**TG 18:1_18:1_25:0**

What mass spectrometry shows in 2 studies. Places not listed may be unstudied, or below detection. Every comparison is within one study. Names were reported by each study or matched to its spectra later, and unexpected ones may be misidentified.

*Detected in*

blood plasma (Mus musculus) | 1 study
liver (Mus musculus) | 1 study
liver tumor (Mus musculus) | 1 study